Protein content of Aspergillus fumigatus PD-18 mycelium grown without added metals (rows 1–370 of 1483)

Aspergillus fumigatus strain PD-18 is a filamentous fungus isolated from a polluted river bank and studied for its ability to tolerate and remove heavy metals. Its mycelium was grown for 72 hours at 30 °C with shaking in a glucose and yeast extract composite medium, with no metals or pesticide added. This culture served as the untreated control for experiments exposing the fungus to a mixture of cadmium, chromium, copper, nickel, lead and zinc, alone or together with the pesticide lindane.

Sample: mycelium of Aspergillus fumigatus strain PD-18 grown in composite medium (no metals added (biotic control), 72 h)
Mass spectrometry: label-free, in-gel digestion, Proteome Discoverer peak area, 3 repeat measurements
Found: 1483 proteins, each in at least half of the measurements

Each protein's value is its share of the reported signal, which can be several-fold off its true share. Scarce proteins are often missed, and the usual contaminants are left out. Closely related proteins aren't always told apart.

Allergen Asp f 15 (AFUA_2G12630) | 2.1%
Endo-chitosanase (csn) | 2%
Antifungal protein (X2IX91) | 1.8%
Nucleoside diphosphate kinase (ndk1) | 1.5%
Glyceraldehyde-3-phosphate dehydrogenase (gpdA) | 1.5%
Fucose-specific lectin (fleA) | 1.5%
Glyceraldehyde-3-phosphate dehydrogenase (gdpA) | 1.5%
Catalase (BA78_0758) | 1.4%
Glyceraldehyde-3-phosphate dehydrogenase (GAPDH) | 1.3%
Asp-hemolysin (AFUA_3G00590) | 1.2%
Methyltransferase psoC (psoC) | 1.1%
Glyceraldehyde-3-phosphate dehydrogenase (ACLA_003290) | 1.1%
1,3-beta-glucanosyltransferase gel1 (gel1) | 1.1%
Aspf1 allergen (O60023) | 1%
Catalase (ATEG_07477) | 0.96%
IgE-binding protein (O74263) | 0.89%
NAD-dependent formate dehydrogenase AciA/Fdh (AFUB_093370) | 0.87%
1,3-beta-glucanosyltransferase (ACLA_094480) | 0.86%
Uncharacterized protein (BA78_8609) | 0.84%
Cell wall protein phiA (phiA) | 0.81%
BYS1 domain protein, putative (AFUB_050510) | 0.77%
Woronin body protein HexA (BA78_6090) | 0.76%
ATP synthase subunit alpha (AFUA_8G05320) | 0.72%
Cyanovirin-N domain-containing protein (AFUA_1G02290) | 0.72%
EthD domain-containing protein (AFUA_8G00430) | 0.71%
Uncharacterized protein (AFUA_4G13990) | 0.7%
Glyceraldehyde-3-phosphate dehydrogenase (ACLA_064170) | 0.69%
ATP synthase subunit beta (AFUA_5G10550) | 0.65%
Peptidyl-prolyl cis-trans isomerase (asp) | 0.63%
Glyceraldehyde-3-phosphate dehydrogenase (AFLA_025100) | 0.6%
Vacuolar protease A (pep2) | 0.59%
Ribotoxin (Rib) | 0.59%
Aspartic endopeptidase Pep2 (ACLA_039300) | 0.54%
Superoxide dismutase [Mn], mitochondrial (sodB) | 0.53%
Elongation factor 1-alpha (AFUA_1G06390) | 0.52%
G-protein comlpex beta subunit CpcB (AFUA_4G13170) | 0.51%
Tef-1-alpha protein (tef-1-alpha) | 0.5%
Autophagic serine protease Alp2 (BA78_6093) | 0.46%
GPI-anchored cell wall organization protein Ecm33 (AFUB_063890) | 0.43%
Triosephosphate isomerase (ATEG_06163) | 0.42%
Adenosylhomocysteinase (AFUA_1G10130) | 0.41%
Cobalamin-independent methionine synthase MetH/D (AFUA_4G07360) | 0.41%
Uncharacterized protein (ACLA_004760) | 0.41%
Triosephosphate isomerase (AFUA_5G13450) | 0.4%
G-protein comlpex beta subunit CpcB (ACLA_052150) | 0.39%
Inorganic diphosphatase, putative (AFUA_3G08380) | 0.38%
Zinc-containing alcohol dehydrogenase, putative (AFUB_065340) | 0.37%
Mannitol-1-phosphate 5-dehydrogenase (mpdA) | 0.37%
5-methyltetrahydropteroyltriglutamate--homocysteine S-methyltransferase (ATEG_05472) | 0.37%
Aspartic protease pepE-Aspergillus niger (pepE) | 0.37%
Uncharacterized protein (AFUB_081420) | 0.37%
60S ribosomal protein l5, putative (AfA5C11.06) | 0.36%
Transketolase (AFUA_1G13500) | 0.35%
GPI anchored protein (BA78_7037) | 0.35%
5-methyltetrahydropteroyltriglutamate--homocysteine S-methyltransferase (An04g01750) | 0.35%
Methionine synthase II (Ao3042_05376) | 0.35%
Elongation factor 1-alpha (tef1) | 0.34%
Spermidine synthase, putative (AfA34E6.060) | 0.34%
Contig An08c0140, genomic contig (An08g06560) | 0.33%
Spermidine synthase (ACLA_021940) | 0.33%
Uncharacterized protein (BA78_5476) | 0.32%
Peptidyl-prolyl cis-trans isomerase (Q9Y7F6) | 0.32%
Outer mitochondrial membrane protein porin (ACLA_046200) | 0.32%
Secreted beta-glucosidase sun1 (sun1) | 0.32%
1,3-beta-glucanosyltransferase (BA78_4587) | 0.31%
Fructose-bisphosphate aldolase, class II (AFUA_3G11690) | 0.29%
Ubiquitin-domain-containing protein (EURHEDRAFT_412996) | 0.29%
ATP synthase subunit alpha (EURHEDRAFT_416120) | 0.29%
Outer mitochondrial membrane protein porin (AFUA_4G06910) | 0.28%
Heat shock protein 70 (hsp70) | 0.28%
Probable glucan endo-1,3-beta-glucosidase eglC (eglC) | 0.28%
Aldehyde dehydrogenase AldA, putative (AFUA_6G11430) | 0.28%
Heat shock 70 kDa protein (ATEG_10178) | 0.27%
Translation elongation factor eEF 1 subunit gamma (BA78_2807) | 0.27%
Transketolase (EURHEDRAFT_517624) | 0.27%
Hydrophobin (KXV57_003537) | 0.26%
40S ribosomal protein S3, putative (AFUA_1G05630) | 0.26%
Malate dehydrogenase (AFUA_7G05740) | 0.25%
Fructose-bisphosphate aldolase, class II (ACLA_039570) | 0.25%
Catalase-peroxidase (KATG) | 0.24%
Secreted dipeptidyl peptidase DppV (BA78_3521) | 0.24%
Uncharacterized protein (BA78_4309) | 0.24%
FK506-binding protein 1A (fpr1A) | 0.24%
Peroxiredoxin Asp f3 (aspf3) | 0.24%
Protein disulfide-isomerase (AFUA_2G06150) | 0.24%
Scf_1106286418280 genomic scaffold, whole genome shotgun sequence (AFLA_054670) | 0.23%
Aconitate hydratase, mitochondrial (acoA) | 0.23%
Aminopeptidase, putative (AFUB_052850) | 0.23%
Allergen Asp F4 (AFUB_020900) | 0.23%
Extracellular conserved serine-rich protein (AFUB_047510) | 0.23%
Dienelactone hydrolase family protein (AFUA_6G12740) | 0.22%
14-3-3 family protein (AFUA_6G06750) | 0.22%
Contig An18c0190, genomic contig (An18g06270) | 0.22%
Fructose-bisphosphate aldolase, class II (AKAW_07001) | 0.22%
Metallopeptidase MepB (AFUA_7G05930) | 0.22%
14-3-3 family protein ArtA, putative (AFUA_2G03290) | 0.21%
Aspergillus niger contig An01c0080, genomic contig (An01g02880) | 0.21%
FG-GAP repeat protein, putative (AFUA_1G04130) | 0.21%
Glycine-rich RNA-binding protein, putative (AFUA_3G08580) | 0.21%
Ubiquinol-cytochrome C reductase complex core protein 2, putative (AFUB_052730) | 0.21%
DNA damage checkpoint protein rad24 (ATEG_09564) | 0.21%
Endo-chitosanase B (csnB) | 0.21%
Eukaryotic translation elongation factor 1 subunit Eef1-beta, putative (AFUA_1G11190) | 0.2%
Mitochondrial aconitate hydratase (AKAW_06049) | 0.2%
Copper transport protein (ATEG_09517) | 0.2%
Lysine rich protein (BA78_1893) | 0.2%
60S ribosomal protein L4, putative (AFUA_5G03020) | 0.2%
Scf_1106286418500 genomic scaffold, whole genome shotgun sequence (AFLA_066980) | 0.19%
FAD-dependent oxygenase, putative (AFUA_3G00840) | 0.19%
Cytochrome c peroxidase Ccp1, putative (AFUB_066210) | 0.18%
Spermidine synthase (Ao3042_04703) | 0.18%
40S ribosomal protein S4 (AFUA_3G06840) | 0.18%
Allergen, putative (AFUB_049980) | 0.18%
Transaldolase (AFUA_5G09230) | 0.18%
Heat shock protein (Sti1), putative (AFUA_7G01860) | 0.18%
60S ribosomal protein L28 (AFUA_6G05200) | 0.17%
Thioredoxin Asp f 29 (CDV57_00134) | 0.17%
Heat shock protein Hsp30/Hsp42 (BA78_7800) | 0.17%
alpha-1,2-Mannosidase (BA78_2566) | 0.17%
Tripeptidyl-peptidase sed2 (sed2) | 0.17%
40S ribosomal protein S8 (AFUA_1G04320) | 0.17%
Glyceraldehyde-3-phosphate dehydrogenase (BA78_5554) | 0.17%
Glucose-6-phosphate isomerase (AFUB_025630) | 0.17%
Aldehyde dehydrogenase, putative (AFUA_7G01000) | 0.17%
Large ribosomal subunit protein P1 (AFUA_1G06830) | 0.17%
Aconitase/homoaconitase (AO090003000415) | 0.17%
Alpha-1,4 glucan phosphorylase (AFUA_1G12920) | 0.16%
CREG-like beta-barrel domain-containing protein (AFUB_096330) | 0.16%
Malate dehydrogenase (An07g02160) | 0.16%
Malate dehydrogenase (EURHEDRAFT_374753) | 0.16%
60S ribosomal protein L9, putative (AFUA_1G09100) | 0.16%
ADP ATP carrier (BA78_3958) | 0.16%
Malate dehydrogenase, NAD-dependent (AFUA_6G05210) | 0.16%
Carboxylic ester hydrolase (AFUB_099580) | 0.16%
Profilin (AFUA_4G03050) | 0.16%
40S ribosomal protein S0 (RPS0) | 0.16%
alpha-1,2-Mannosidase (man70) | 0.15%
Transcription factor RfeF (BA78_2350) | 0.15%
Ketol acid reductoisomerase (BA78_0841) | 0.15%
Superoxide dismutase (AFUA_4G11580) | 0.15%
1,3-beta-glucanosyltransferase Bgt1 (AFUA_1G11460) | 0.15%
Zn-dependent alcohol dehydrogenases (AO090026000555) | 0.15%, seen in 2 of 3
Lysophospholipase 3 (plb3) | 0.15%
Uncharacterized protein (BA78_8365) | 0.15%
Metacaspase CasA (BA78_1128) | 0.14%
Hsp70 chaperone (HscA), putative (AFUA_8G03930) | 0.14%
Dihydrolipoyl dehydrogenase (AFUA_2G02100) | 0.14%
Secretory pathway gdp dissociation inhibitor (AFUA_2G11150) | 0.14%
Lactoylglutathione lyase (AFUA_6G07940) | 0.14%
Hsp70 chaperone (HscA), putative (ACLA_057260) | 0.13%
Lipase (BA78_1496) | 0.13%
6-phosphogluconate dehydrogenase, decarboxylating (AFUA_6G08050) | 0.13%
Large ribosomal subunit protein uL22 (rpl17) | 0.13%
Glyceraldehyde-3-phosphate dehydrogenase (AFUB_049500) | 0.13%
Heat shock protein 90 (hsp90) | 0.13%
Actin/actin-like protein (EURHEDRAFT_381848) | 0.13%
Superoxide dismutase (ACLA_050660) | 0.13%
Oligopeptidase family protein (AFUB_082780) | 0.13%
Glutathione S-transferase psoE (psoE) | 0.13%
Uncharacterized protein (BA78_0398) | 0.12%
Glucose-6-phosphate isomerase (pgiA) | 0.12%
Uncharacterized protein (AFUB_062350) | 0.12%
Protein disulfide-isomerase (Ao3042_10823) | 0.12%
Translation elongation factor EF-2 subunit, putative (AFUA_2G13530) | 0.12%
Scf_1106286417242 genomic scaffold, whole genome shotgun sequence (AFLA_012200) | 0.12%
Phosphatidylglycerol/phosphatidylinositol transfer protein (npc2) | 0.12%
Ribosomal protein (AfA28D10.020c) | 0.12%
40S ribosomal protein S6 (AFUA_4G10800) | 0.12%
Small ribosomal subunit protein uS10 domain-containing protein (ACLA_092670) | 0.12%
Mitochondrial processing peptidase beta subunit, putative (AFUA_1G14200) | 0.12%
Rab GDP-dissociation inhibitor (ATEG_01462) | 0.12%
IgE-binding protein (AFUB_051350) | 0.12%
Alpha-mannosidase (AFUA_3G08200) | 0.12%
Aminopeptidase, putative (ACLA_000820) | 0.12%
Alcohol dehydrogenase, zinc-containing, putative (AFUA_1G04620) | 0.12%
Putative aminopeptidase (EURHEDRAFT_411607) | 0.11%
40S ribosomal protein S21 (AFUB_020670) | 0.11%
Carboxypeptidase 4 (Q5VJG8) | 0.11%
Adenosylhomocysteinase (EURHEDRAFT_249816) | 0.11%
Coproporphyrinogen III oxidase, putative (AFUB_007800) | 0.11%
Alanine aminotransferase, putative (AFUA_6G07770) | 0.11%
Carboxypeptidase CpyA/Prc1, putative (AFUB_001200) | 0.11%
Glutamine-serine-proline rich protein (AKAW_07334) | 0.11%
Scf_1106286417496 genomic scaffold, whole genome shotgun sequence (AFLA_018550) | 0.11%
Glutamate carboxypeptidase, putative (AFUA_1G03740) | 0.11%
6-phosphogluconolactonase (AFUA_2G05240) | 0.11%
Enolase (enoA) | 0.11%
Citrate synthase (citA) | 0.11%
Citrate synthase (AFUA_5G04230) | 0.11%
RAB proteins geranylgeranyltransferase component A (Ao3042_05670) | 0.11%
Pyruvate decarboxylase (pdcA) | 0.11%
DUF6699 domain-containing protein (ATEG_08521) | 0.11%
Ribosomal protein L15 (BA78_7501) | 0.1%
40S ribosomal protein Rps16, putative (AFUA_2G10500) | 0.1%
Formamidase FmdS (AFUA_2G02020) | 0.1%
Phosphoglucomutase (pgmA) | 0.099%
Acetyl CoA acetyltransferase (BA78_2415) | 0.099%
60S ribosomal protein L27a, putative (AFUA_3G05600) | 0.099%
O-methyltransferase af390-400 (af390-400) | 0.099%
RNA binding protein, putative (AFUA_6G13330) | 0.099%
Short chain dehydrogenase, putative (AFUA_4G08710) | 0.099%
NADH-ubiquinone oxidoreductase, subunit G, putative (AFUA_5G04370) | 0.098%
Cell wall glucanase (Utr2), putative (AFUB_020180) | 0.098%
Aldehyde dehydrogenase Ald3 (BA78_6409) | 0.098%
Peptidase M3A/M3B catalytic domain-containing protein (ATEG_06341) | 0.098%
60S ribosomal protein L8, putative (AFUA_5G06360) | 0.097%
60S ribosomal protein L11 (AFUA_4G07730) | 0.097%
ATP citrate lyase subunit (Acl), putatibe (AFUA_6G10660) | 0.096%
Succinate dehydrogenase subunit Sdh1, putative (AFUA_3G07810) | 0.096%
Translationally-controlled tumor protein homolog (AFUA_1G16840) | 0.096%
Probable Xaa-Pro aminopeptidase pepP (pepP) | 0.095%
Ribosomal protein (Q4FAT6) | 0.093%
60S ribosomal protein L7 (BA78_6938) | 0.092%
Ribosomal protein S13p/S18e (ACLA_086850) | 0.092%
ATP synthase D chain mitochondrial (BA78_6981) | 0.092%
Aspartate aminotransferase, putative (AFUA_4G10410) | 0.092%
40S ribosomal protein S12 (AFUA_1G05500) | 0.09%
Hsp70 chaperone BiP/Kar2, putative (AFUA_2G04620) | 0.09%
Aminopeptidase (BA78_1724) | 0.09%
Acetyl-coenzyme A synthetase (BA78_2297) | 0.09%
Mannitol-1-phosphate 5-dehydrogenase (EURHEDRAFT_409742) | 0.089%, seen in 2 of 3
Aldehyde dehydrogenase aldA-Aspergillus niger (aldA) | 0.089%
Cell surface protein Mas1, putative (AFUA_8G00610) | 0.089%
40S ribosomal protein S22 (ACLA_019640) | 0.089%
Oxidoreductase, 2-nitropropane dioxygenase family, putative (AFUA_2G09850) | 0.088%
Copper transporter Ctr (BA78_2819) | 0.088%
Allergen Asp F3 (ACLA_098190) | 0.088%
ATP synthase subunit gamma (AFUA_1G03510) | 0.087%
Melibiase sub (BA78_4898) | 0.087%
Heat shock protein Hsp88, putative (hsp88) | 0.087%
Ubiquinol cytochrome c reductase iron sulfur subunit (BA78_5024) | 0.086%
HAD superfamily hydrolase, putative (AFUA_5G08270) | 0.086%
Methylmalonate-semialdehyde dehydrogenase, putative (AFUB_069770) | 0.085%
Actin (Ao3042_02276) | 0.085%
NADH-ubiquinone oxidoreductase 304 kDa subunit (AFUA_6G08810) | 0.085%
Adenosine kinase, putative (AFUA_5G06390) | 0.085%
Large ribosomal subunit protein uL3 (rpl3) | 0.085%
Carboxypeptidase (Q5VJG7) | 0.084%
Pyruvate dehydrogenase E1 component subunit alpha (AFUB_007340) | 0.083%
Malate dehydrogenase, NAD-dependent (ACLA_095320) | 0.082%
Alanine aminotransferase, putative (ACLA_081940) | 0.082%
60S ribosomal protein L28 (ACLA_095330) | 0.082%
Allergen Asp F7 (AFUB_063750) | 0.082%
Acyl CoA binding protein family (AFUA_2G11060) | 0.082%
ATP citrate lyase subunit 1 (BA78_0283) | 0.081%
DUF6699 domain-containing protein (ACLA_026440) | 0.081%
Steroid monooxygenase, putative (AFUB_086130) | 0.08%
Cytochrome b-c1 complex subunit 7 (BA78_8447) | 0.08%
Small ribosomal subunit protein eS1 (rps1) | 0.08%
Aspartate transaminase, putative (AFUB_025510) | 0.08%
Proteasome component Pre6, putative (AFUA_5G02150) | 0.079%
ATP-dependent RNA helicase eIF4A (tif1) | 0.079%
Aspartyl aminopeptidase (BA78_0690) | 0.079%
Enolase (An18g06250) | 0.078%
Mitochondrial Hsp70 chaperone (Ssc70), putative (AFUB_025800) | 0.078%
Argininosuccinate synthase (AFUA_2G04310) | 0.078%
60S ribosomal protein L13a (ACLA_028610) | 0.078%
Cofilin (AFUA_5G10570) | 0.077%
Saccharopine dehydrogenase Lys9, putative (AFUA_4G11340) | 0.076%
Mitochondrial ATPase subunit ATP4, putative (AFUB_082100) | 0.076%
S-(hydroxymethyl)glutathione dehydrogenase (AFUA_2G01040) | 0.074%
60S ribosomal protein L18 (AFUA_2G07380) | 0.074%
Alcohol dehydrogenase, putative (AFUB_053780) | 0.073%
Alkaline serine protease (ACLA_091150) | 0.073%
40S ribosomal protein S26 (ACLA_027800) | 0.073%
60S ribosomal protein L21, putative (AFUA_3G06960) | 0.073%
60S ribosomal protein L3 (EURHEDRAFT_549927) | 0.072%
40S ribosomal protein S5, putative (ACLA_020330) | 0.072%
40S ribosomal protein S5, putative (AFUA_1G15020) | 0.072%
Curved DNA-binding protein (42 kDa protein) (AFUA_2G16820) | 0.072%
40S ribosomal protein S7e (AFUA_3G10730) | 0.072%
cAMP-dependent protein kinase regulatory subunit (pkaR) | 0.071%
Alcohol dehydrogenase, putative (AFUB_087590) | 0.071%
60S ribosomal protein L10 (AFUA_2G09210) | 0.071%
IgE-binding protein, putative (AFUA_6G03560) | 0.071%
Putative flavohaemoglobin (fh) | 0.071%
Fumarate reductase Osm1, putative (AFUA_8G05530) | 0.071%
Phosphoribosyl-AMP cyclohydrolase, putative (AFUA_1G14570) | 0.07%
Ribosomal protein S5 (AFUA_7G01460) | 0.07%
Flavin-binding monooxygenase-like protein (AFUB_066340) | 0.07%
PLP-dependent transferase (EURHEDRAFT_412466) | 0.07%
60S ribosomal protein L13 (AFUA_4G04460) | 0.07%
40S ribosomal protein S15, putative (AFUA_2G10090) | 0.07%
Glycerol dehydrogenase (GldB), putative (AFUB_068740) | 0.069%
Alpha ketoglutarate dehydrogenase complex subunit Kgd1 (BA78_2606) | 0.069%
Pyrophosphorylase (E9R9Z5) | 0.069%
Aspartyl aminopeptidase (EURHEDRAFT_383404) | 0.068%
DEAD-domain-containing protein (EURHEDRAFT_408492) | 0.067%
IgE-binding protein (O60025) | 0.067%
UDP-galactopyranose mutase (glfA) | 0.067%
60S ribosomal protein L37a (AFUA_2G16880) | 0.067%
40S ribosomal protein S9 (AFUA_3G06970) | 0.067%
Aspartate aminotransferase (ACLA_049610) | 0.066%
Pyruvate dehydrogenase E1 beta subunit PdbA, putative (AFUA_3G04170) | 0.066%
Glycerol dehydrogenase Gcy1, putative (AFUA_1G09930) | 0.065%
UDP-glucose 4-epimerase (AFUB_058380) | 0.065%
Cdc48-dependent protein degradation adaptor protein (Shp1), putative (AFUB_052130) | 0.065%, seen in 2 of 3
Superoxide dismutase (ATEG_03920) | 0.065%
Dienelactone hydrolase (BA78_6528) | 0.065%
Phosphoglycerate kinase (AFUA_1G10350) | 0.065%
Cytochrome c (BA78_7022) | 0.064%
Nuclear pore complex protein Nup85 (AFUB_050850) | 0.064%
60S ribosomal protein L20 (EURHEDRAFT_413308) | 0.063%
Rho GTPase Rho1 (rho1) | 0.062%
Glutathione oxidoreductase Glr1, putative (AFUA_1G15960) | 0.062%
Succinate dehydrogenase (EURHEDRAFT_413340) | 0.062%
Contig An02c0160, genomic contig (An02g05640) | 0.061%, seen in 2 of 3
Cytosolic large ribosomal subunit protein L7A (AFUA_6G12990) | 0.061%
Arabinanase (BA78_2037) | 0.061%
Phosphoglycerate mutase 2,3 bisphosphoglycerate independent (BA78_4832) | 0.061%
Membrane bound C2 vp115 (BA78_1413) | 0.061%
Aspartyl aminopeptidase (ATEG_01639) | 0.06%
Ribosomal protein S28e (ACLA_006190) | 0.06%
Elastase inhibitor AFLEI (P86036) | 0.059%
Uncharacterized protein (AFUA_3G06460) | 0.058%
O-methyltransferase, putative (AFUB_086340) | 0.058%
40S ribosomal protein S19 (AFUB_005690) | 0.058%
4-aminobutyrate transaminase GatA (AFUB_054240) | 0.058%
Phytanoyl CoA dioxygenase (BA78_6677) | 0.058%
Beta-fructofuranosidase, putative (AFUB_018320) | 0.057%
Nuclear transport factor NTF 2 (BA78_8410) | 0.057%
Phosphoribosylaminoimidazolecarboxamide formyltransferase/IMP cyclohydrolase (AFUA_4G07690) | 0.057%
ATP-citrate synthase subunit 1 (ATEG_02375) | 0.057%
Proteasome component Pup2, putative (AFUA_2G11440) | 0.056%
Probable beta-glucosidase L (bglL) | 0.056%
Probable alpha/beta-glucosidase agdC (agdC) | 0.056%
Mitochondrial peroxiredoxin Prx1 (BA78_7360) | 0.056%
60S ribosomal protein L36 (BA78_7984) | 0.055%
Actin cytoskeleton protein (VIP1), putative (AFUB_025850) | 0.055%
GMC oxidoreductase, putative (AFUB_046830) | 0.055%
Cytochrome c subunit Vb, putative (AFUB_020070) | 0.055%
Lactoylglutathione lyase (ASPNIDRAFT_38904) | 0.055%
Disulfide isomerase (TigA), putative (AFUA_5G12260) | 0.055%
Aldehyde dehydrogenase, putative (AFUA_2G00720) | 0.055%
D-xylose reductase [NAD(P)H] (An01g06970) | 0.055%
Succinate dehydrogenase [ubiquinone] iron-sulfur subunit, mitochondrial (AFUA_5G10370) | 0.055%
Cyanate hydratase (cyn1) | 0.054%
Probable beta-galactosidase A (lacA) | 0.054%
60S ribosomal protein L20 (AFUA_1G04530) | 0.054%
DUF427 domain protein (AFUA_3G02220) | 0.054%
Small nucleolar ribonucleoprotein complex subunit (BA78_3181) | 0.054%, seen in 2 of 3
Oxalate decarboxylase, putative (AFUB_030240) | 0.054%
Possible apospory-associated protein c (AFUA_4G08880) | 0.054%
Dipeptidyl peptidase, putative (AFUA_4G06140) | 0.054%
Antigenic mitochondrial protein HSP60, putative (AFUA_2G09290) | 0.053%
Guanine nucleotide binding protein alpha subunit (gpaA) | 0.053%
Proteasome subunit alpha type (BA78_4007) | 0.053%
Uncharacterized protein (AFUA_1G09030) | 0.053%
Proteasome subunit alpha type (AFUA_6G04790) | 0.052%
Cytochrome b5 (BA78_8322) | 0.052%
Translation elongation factor eEF 3 (BA78_0721) | 0.052%
NADH-ubiquinone oxidoreductase, subunit F, putative (AFUA_4G11050) | 0.052%
Cyclopropane fatty acyl phospholipid synthase (BA78_1822) | 0.052%
40S ribosomal protein S2 (ATEG_08693) | 0.052%
Isopentenyl diphosphate delta isomerase (BA78_0290) | 0.052%
Aminotransferase, class V, putative (AFUA_1G09470) | 0.052%
Proteasome component Pup3, putative (AFUA_4G07420) | 0.052%
NADH-ubiquinone oxidoreductase (ACLA_000760) | 0.052%
Probable alpha-galactosidase B (aglB) | 0.051%
Toxin biosynthesis peroxidase, putative (AFUB_100370) | 0.051%
tRNA (guanine(10)-N(2))-methyltransferase (ASPNIDRAFT_128934) | 0.051%, seen in 2 of 3
Acyl-CoA oxidase (AO090026000762) | 0.05%, seen in 2 of 3
Probable dipeptidyl peptidase 4 (dpp4) | 0.05%
Allergen Asp f 22 (EURHEDRAFT_446017) | 0.05%
Acetyltransferase component of pyruvate dehydrogenase complex (AFUA_7G05720) | 0.05%
40S ribosomal protein S6 (ACLA_049970) | 0.05%
RRM domain (AO090038000602) | 0.05%
Aspergillus niger contig An14c0130, genomic contig (An14g03820) | 0.049%
GTP-binding protein ypt1 (AKAW_06269) | 0.049%
Mitochondrial phosphate carrier protein Mir1 (BA78_2950) | 0.049%

Among the most abundant proteins are secreted or cell-surface proteins of this species, such as the allergens Asp f 15 and Asp f 1, an antifungal protein, Asp-hemolysin, a ribotoxin and the fucose-specific lectin FleA. These sit alongside core metabolic enzymes like glyceraldehyde-3-phosphate dehydrogenase, catalase and ATP synthase subunits. Some proteins were matched to orthologues from other Aspergillus species, so one protein can appear several times, as glyceraldehyde-3-phosphate dehydrogenase does. Values are each protein's share of the total measured intensity, not absolute amounts. The three replicates are technical repeats, not independent cultures.